CDK5RAP3 (CDK5 regulatory subunit associated protein 3), Bos taurus

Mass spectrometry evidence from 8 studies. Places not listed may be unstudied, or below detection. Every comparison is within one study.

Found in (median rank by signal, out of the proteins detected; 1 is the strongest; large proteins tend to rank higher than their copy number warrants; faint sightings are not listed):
- submandibular gland | no. 1200 of 3100 (1 study)
- myoblasts | no. 1900 of 4800 (1 study)
- testis | no. 1800 of 4400 (1 study)
- anterior pituitary | no. 1700 of 3800 (1 study)
- arcuate nucleus | no. 2000 of 4300 (1 study)
- kidney | no. 2300 of 5200 (1 study)
- granulosa cells | no. 2100 of 4100 (1 study)

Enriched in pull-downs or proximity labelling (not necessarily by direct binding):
- anti-alpha4s pull-down vs OX8 control antibody pull-down, in immunoprecipitates from bovine testis: 3-fold (n=4)